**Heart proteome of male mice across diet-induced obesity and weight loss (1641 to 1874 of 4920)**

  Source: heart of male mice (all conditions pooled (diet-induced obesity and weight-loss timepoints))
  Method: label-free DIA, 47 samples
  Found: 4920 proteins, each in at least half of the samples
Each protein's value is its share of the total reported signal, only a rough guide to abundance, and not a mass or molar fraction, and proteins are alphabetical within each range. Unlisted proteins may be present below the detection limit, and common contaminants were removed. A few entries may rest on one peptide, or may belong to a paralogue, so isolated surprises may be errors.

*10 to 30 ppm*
Alanine--tRNA ligase, cytoplasmic (Aars1) [Q8BGQ7]; 4-aminobutyrate aminotransferase, mitochondrial (Abat) [P61922]; Palmitoyl-protein thioesterase ABHD10, mitochondrial (Abhd10) [Q6PE15]; Aminoacylase-1 (Acy1) [Q99JW2]; Alcohol dehydrogenase 1 (Adh1) [P00329]; Alpha-2-HS-glycoprotein (Ahsg) [P29699]; Acidic leucine-rich nuclear phosphoprotein 32 family member B (Anp32b) [Q9EST5]; Acidic leucine-rich nuclear phosphoprotein 32 family member E (Anp32e) [P97822]; AP-2 complex subunit alpha-1 (Ap2a1) [P17426]; Methylthioribulose-1-phosphate dehydratase (Apip) [Q9WVQ5]; Apolipoprotein C-I (Apoc1) [P34928]; DCC-interacting protein 13-alpha (Appl1) [Q8K3H0]; ADP-ribosylation factor-like protein 1 (Arl1) [P61211]; Actin-related protein 2/3 complex subunit 1A (Arpc1a) [Q9R0Q6]; Asporin (Aspn) [Q99MQ4]; ATP synthase mitochondrial F1 complex assembly factor 2 (Atpaf2) [Q91YY4]; Branched-chain alpha-ketoacid dehydrogenase kinase (Bckdk) [O55028]; Carbonic anhydrase 4 (Ca4) [Q64444]; Calcium-binding protein 39-like (Cab39l) [Q9DB16].
Cullin-associated NEDD8-dissociated protein 1 (Cand1) [Q6ZQ38]; F-actin-capping protein subunit alpha-3 (Capza3) [P70190]; Caveolae-associated protein 3 (Cavin3) [Q91VJ2]; CD151 antigen (Cd151) [O35566]; Leukocyte surface antigen CD47 (Cd47) [Q61735]; Hsp90 co-chaperone Cdc37 (Cdc37) [Q61081]; CDP-diacylglycerol--inositol 3-phosphatidyltransferase (Cdipt) [Q8VDP6]; Protein CDV3 (Cdv3) [Q4VAA2]; MICOS complex subunit Mic25 (Chchd6) [Q91VN4]; Charged multivesicular body protein 2a (Chmp2a) [Q9DB34]; Charged multivesicular body protein 4b (Chmp4b) [Q9D8B3]; Cytoskeleton-associated protein 4 (Ckap4) [Q8BMK4]; Chloride intracellular channel protein 5 (Clic5) [Q8BXK9]; ATP-dependent clpX-like chaperone, mitochondrial (Clpx) [Q9JHS4]; Clathrin light chain A (Clta) [O08585]; Chymase (Cma1) [P21844]; Protein cornichon homolog 4 (Cnih4) [Q9CX13]; COMM domain-containing protein 3 (Commd3) [Q63829]; Coatomer subunit beta (Copb1) [Q9JIF7].
COP9 signalosome complex subunit 5 (Cops5) [O35864]; Ubiquinone biosynthesis protein COQ4 homolog, mitochondrial (Coq4) [Q8BGB8]; Coronin-6 (Coro6) [Q920M5]; Mast cell carboxypeptidase A (Cpa3) [P15089]; Carboxypeptidase Q (Cpq) [Q9WVJ3]; Chondroitin sulfate proteoglycan 4 (Cspg4) [Q8VHY0]; C-terminal-binding protein 1 (Ctbp1) [O88712]; Catenin delta-1 (Ctnnd1) [P30999]; Cytoglobin (Cygb) [Q9CX80]; Cytochrome P450 4B1 (Cyp4b1) [Q64462]; CYFIP-related Rac1 interactor B (Cyrib) [Q921M7]; Small ribosomal subunit protein mS29 (Dap3) [Q9ER88]; DAZ-associated protein 1 (Dazap1) [Q9JII5]; Dehydrogenase/reductase SDR family member 7 (Dhrs7) [Q9CXR1]; DnaJ homolog subfamily B member 6 (Dnajb6) [O54946]; Proteasome adapter and scaffold protein ECM29 (Ecpas) [Q6PDI5]; Endothelial differentiation-related factor 1 (Edf1) [Q9JMG1]; Eukaryotic translation initiation factor 3 subunit D (Eif3d) [O70194]; Eukaryotic translation initiation factor 3 subunit I (Eif3i) [Q9QZD9].
ER membrane protein complex subunit 3 (Emc3) [Q99KI3]; Ectonucleoside triphosphate diphosphohydrolase 2 (Entpd2) [O55026]; Erlin-2 (Erlin2) [Q8BFZ9]; Protein FAM136A (Fam136a) [Q9CR98]; Phenylalanine--tRNA ligase, mitochondrial (Fars2) [Q99M01]; F-box only protein 4 (Fbxo4) [Q8CHQ0]; Peptidyl-prolyl cis-trans isomerase FKBP2 (Fkbp2) [P45878]; Flotillin-2 (Flot2) [Q60634]; Fascin (Fscn1) [Q61553]; Fibronectin type III and SPRY domain-containing protein 2 (Fsd2) [Q8BZ52]; Neutral alpha-glucosidase AB (Ganab) [Q8BHN3]; Glutamate--cysteine ligase regulatory subunit (Gclm) [O09172]; Guanine deaminase (Gda) [Q9R111]; FAD-linked sulfhydryl oxidase ALR (Gfer) [P56213]; Glutamine synthetase (Glul) [P15105]; Guanine nucleotide-binding protein G(I)/G(S)/G(O) subunit gamma-5 (Gng5) [Q80SZ7]; G-protein-signaling modulator 1 (Gpsm1) [Q6IR34]; Histone H1.1 (H1-1) [P43275]; Hydroxyacylglutathione hydrolase, mitochondrial (Hagh) [Q99KB8].
Hemoglobin subunit beta-H0 (Hbb-bh0/Hbb-bh1) [P04443]; Vigilin (Hdlbp) [Q8VDJ3]; Adenosine 5'-monophosphoramidase HINT3 (Hint3) [Q9CPS6]; High mobility group protein HMG-I/HMG-Y (Hmga1) [P17095]; High mobility group protein B2 (Hmgb2) [P30681]; Heterogeneous nuclear ribonucleoprotein A0 (Hnrnpa0) [Q9CX86]; Heat shock factor protein 1 (Hsf1) [P38532]; Heat shock protein 105 kDa (Hsph1) [Q61699]; Protein HTATIP2 (Htatip2) [Q9Z2G9]; Intercellular adhesion molecule 2 (Icam2) [P35330]; Interferon-induced transmembrane protein 2 (Ifitm2) [Q99J93]; Cation-independent mannose-6-phosphate receptor (Igf2r) [Q07113]; Ig gamma-1 chain C region secreted form (Ighg1) [P01868]; Inositol monophosphatase 2 (Impa2) [Q91UZ5]; Indolethylamine N-methyltransferase (Inmt) [P40936]; Importin-7 (Ipo7) [Q9EPL8]; Dynein regulatory complex protein 11 (Iqca1) [Q9CUL5]; Iron-sulfur cluster assembly enzyme ISCU (Iscu) [Q9D7P6]; Inositol-3-phosphate synthase 1 (Isyna1) [Q9JHU9].
Integrin alpha-6 (Itga6) [Q61739]; Inter-alpha-trypsin inhibitor heavy chain H2 (Itih2) [Q61703]; Importin subunit alpha-4 (Kpna3) [O35344]; Endoribonuclease LACTB2 (Lactb2) [Q99KR3]; Lysosome-associated membrane glycoprotein 2 (Lamp2) [P17047]; Leucine--tRNA ligase, cytoplasmic (Lars1) [Q8BMJ2]; Leucine-rich repeat-containing protein 59 (Lrrc59) [Q922Q8]; Mitogen-activated protein kinase kinase kinase 20 (Map3k20) [Q9ESL4]; Microtubule-associated protein RP/EB family member 2 (Mapre2) [Q8R001]; Methionine--tRNA ligase, mitochondrial (Mars2) [Q499X9]; Methionine adenosyltransferase 2 subunit beta (Mat2b) [Q99LB6]; Malignant T-cell-amplified sequence 1 (Mcts1) [Q9DB27]; NAD-dependent malic enzyme, mitochondrial (Me2) [Q99KE1]; Methionine aminopeptidase 2 (Metap2) [O08663]; Mitofusin-2 (Mfn2) [Q80U63]; Mannose-6-phosphate isomerase (Mpi) [Q924M7]; Methylthioribose-1-phosphate isomerase (Mri1) [Q9CQT1]; Large ribosomal subunit protein bL19m (Mrpl19) [Q9D338]; Large ribosomal subunit protein uL2m (Mrpl2) [Q9D773].
Large ribosomal subunit protein bL34m (Mrpl34) [Q99N91]; Large ribosomal subunit protein mL43 (Mrpl43) [Q99N89]; Large ribosomal subunit protein mL49 (Mrpl49) [Q9CQ40]; Small ribosomal subunit protein uS15m (Mrps15) [Q9DC71]; Large ribosomal subunit protein mL66 (Mrps18a) [Q99N85]; Small ribosomal subunit protein bS18m (Mrps18c) [Q8R2L5]; Small ribosomal subunit protein uS3m (Mrps24) [Q9CQV5]; Small ribosomal subunit protein mS25 (Mrps25) [Q9D125]; Small ribosomal subunit protein mS27 (Mrps27) [Q8BK72]; Small ribosomal subunit protein mS33 (Mrps33) [Q9D2R8]; Small ribosomal subunit protein mS35 (Mrps35) [Q8BJZ4]; Methionine-R-sulfoxide reductase B3, mitochondrial (Msrb3) [Q8BU85]; Mitochondrial fission regulator 1-like (Mtfr1l) [Q9CWE0]; NAD kinase 2, mitochondrial (Nadk2) [Q8C5H8]; N-acetyl-D-glucosamine kinase (Nagk) [Q9QZ08]; Nucleosome assembly protein 1-like 1 (Nap1l1) [P28656]; E3 ubiquitin-protein ligase NEDD4 (Nedd4) [P46935]; Neogenin (Neo1) [P97798]; NF-kappa-B-repressing factor (Nkrf) [Q8BY02].
Glycylpeptide N-tetradecanoyltransferase 1 (Nmt1) [O70310]; Non-POU domain-containing octamer-binding protein (Nono) [Q99K48]; Vesicle-fusing ATPase (Nsf) [P46460]; Iron-sulfur cluster transfer protein NUBPL (Nubpl) [Q9CWD8]; Acyl-coenzyme A diphosphatase NUDT19 (Nudt19) [P11930]; Bis(5'-nucleosyl)-tetraphosphatase [asymmetrical] (Nudt2) [P56380]; Diphosphoinositol polyphosphate phosphohydrolase 1 (Nudt3) [Q9JI46]; PALM2-AKAP2 fusion protein (Pakap) [O54931]; Protein PALS2 (Pals2) [Q9JLB0]; Presenilin-associated rhomboid-like protein, mitochondrial (Parl) [Q5XJY4]; Programmed cell death protein 5 (Pdcd5) [P56812]; Pyridoxal kinase (Pdxk) [Q8K183]; Astrocytic phosphoprotein PEA-15 (Pea15) [Q62048]; Xaa-Pro dipeptidase (Pepd) [Q11136]; Prefoldin subunit 1 (Pfdn1) [Q9CWM4]; 6-phosphofructo-2-kinase/fructose-2,6-bisphosphatase 2 (Pfkfb2) [P70265]; Phosphorylase b kinase regulatory subunit alpha, skeletal muscle isoform (Phka1) [P18826]; cAMP-dependent protein kinase inhibitor alpha (Pkia) [P63248]; Perilipin-2 (Plin2) [P43883].
Polyribonucleotide nucleotidyltransferase 1, mitochondrial (Pnpt1) [Q8K1R3]; Protein phosphatase inhibitor 2 (Ppp1r2) [Q9DCL8]; Palmitoyl-protein thioesterase 1 (Ppt1) [O88531]; Guanine nucleotide-exchange factor SEC12 (Preb) [Q9WUQ2]; Prostaglandin E synthase 3 (Ptges3) [Q9R0Q7]; Prothymosin alpha (Ptma) [P26350]; Parathymosin (Ptms) [Q9D0J8]; Partner of Y14 and mago (Pym1) [Q8CHP5]; KH domain-containing RNA-binding protein QKI (Qki) [Q9QYS9]; Ras-related protein Rab-4A (Rab4a) [P56371]; Ras-related protein Rab-5B (Rab5b) [P61021]; RNA-binding protein 38 (Rbm38) [Q62176]; RNA-binding protein with multiple splicing (Rbpms) [Q9WVB0]; E3 ubiquitin-protein ligase RBX1 (Rbx1) [P62878]; CapZ-interacting protein (Rcsd1) [Q3UZA1]; Retinol dehydrogenase 13 (Rdh13) [Q8CEE7]; GTP-binding protein Rheb (Rheb) [Q921J2]; 2-iminobutanoate/2-iminopropanoate deaminase (Rida) [P52760]; E3 ubiquitin-protein ligase RNF114 (Rnf114) [Q9ET26].
Aminopeptidase B (Rnpep) [Q8VCT3]; Large ribosomal subunit protein eL42 (Rpl36a) [P83882]; Large ribosomal subunit protein eL43 (Rpl37a) [P61514]; Small ribosomal subunit protein eS17 (Rps17) [P63276]; GTP-binding protein RAD (Rrad) [O88667]; Ras-related GTP-binding protein A (Rraga) [Q80X95]; RWD domain-containing protein 1 (Rwdd1) [Q9CQK7]; Lysosome membrane protein 2 (Scarb2) [O35114]; Secernin-2 (Scrn2) [Q8VCA8]; Succinate dehydrogenase assembly factor 2, mitochondrial (Sdhaf2) [Q8C6I2]; Protein transport protein Sec31A (Sec31a) [Q3UPL0]; Protein transport protein Sec61 subunit beta (Sec61b) [Q9CQS8]; Heparin cofactor 2 (Serpind1) [P49182]; Alpha-2-antiplasmin (Serpinf2) [Q61247]; SH3 domain-binding glutamic acid-rich-like protein 3 (Sh3bgrl3) [Q91VW3]; Protein Shroom3 (Shroom3) [Q9QXN0]; Mitochondrial outer membrane protein SLC25A46 (Slc25a46) [Q9CQS4]; Equilibrative nucleoside transporter 1 (Slc29a1) [Q9JIM1]; Synaptosomal-associated protein 23 (Snap23) [O09044].
Sorting nexin-3 (Snx3) [O70492]; Sorbitol dehydrogenase (Sord) [Q64442]; Signal transducer and activator of transcription 3 (Stat3) [P42227]; Signal transducer and activator of transcription 5A (Stat5a) [P42230]; Metalloreductase STEAP4 (Steap4) [Q923B6]; Serine-threonine kinase receptor-associated protein (Strap) [Q9Z1Z2]; Striatin-3 (Strn3) [Q9ERG2]; Activated RNA polymerase II transcriptional coactivator p15 (Sub1) [P11031]; Threonine--tRNA ligase, mitochondrial (Tars2) [Q3UQ84]; Trans-2,3-enoyl-CoA reductase-like (Tecrl) [Q8BFZ1]; Transferrin receptor protein 1 (Tfrc) [Q62351]; Acyl-coenzyme A thioesterase THEM4 (Them4) [Q3UUI3]; Mitochondrial import inner membrane translocase subunit Tim10 B (Timm10b) [Q9WV96]; Mitochondrial import inner membrane translocase subunit Tim17-A (Timm17a) [Q9Z0V8]; Transmembrane 9 superfamily member 2 (Tm9sf2) [P58021]; Calcium load-activated calcium channel (Tmco1) [Q921L3]; Complex I assembly factor TMEM126B, mitochondrial (Tmem126b) [Q9D1R1]; Transmembrane protein 131 (Tmem131) [O70472]; Transmembrane protein 177 (Tmem177) [Q8BPE4].
Transmembrane protein 186 (Tmem186) [Q9CR76]; Transmembrane protein 223 (Tmem223) [Q9CQE2]; Transmembrane protein 256 (Tmem256) [Q5F285]; Transmembrane protein 41B (Tmem41b) [Q8K1A5]; Tropomodulin-3 (Tmod3) [Q9JHJ0]; Thioredoxin-related transmembrane protein 4 (Tmx4) [Q8C0L0]; Toll-interacting protein (Tollip) [Q9QZ06]; Mitochondrial import receptor subunit TOM40B (Tomm40l) [Q9CZR3]; Mitochondrial import receptor subunit TOM6 homolog (Tomm6) [Q9CQN3]; Torsin-1A-interacting protein 1 (Tor1aip1) [Q921T2]; Transcription intermediary factor 1-beta (Trim28) [Q62318]; Tumor susceptibility gene 101 protein (Tsg101) [Q61187]; Translocator protein (Tspo) [P50637]; Tubulin beta-3 chain (Tubb3) [Q9ERD7]; Tubulin beta-6 chain (Tubb6) [Q922F4]; Splicing factor U2AF 65 kDa subunit (U2af2) [P26369]; Ubiquitin-conjugating enzyme E2 B (Ube2b) [P63147]; UBX domain-containing protein 1 (Ubxn1) [Q922Y1]; Ubiquitin carboxyl-terminal hydrolase isozyme L1 (Uchl1) [Q9R0P9].
Ubiquitin-fold modifier-conjugating enzyme 1 (Ufc1) [Q9CR09]; Ubiquitin-fold modifier 1 (Ufm1) [P61961]; Ubiquitin carboxyl-terminal hydrolase 9X (Usp9x) [P70398]; Vacuolar ATPase assembly integral membrane protein Vma21 (Vma21) [Q78T54]; Tyrosine--tRNA ligase, cytoplasmic (Yars1) [Q91WQ3]; Zinc finger protein-like 1 (Zfpl1) [Q9DB43].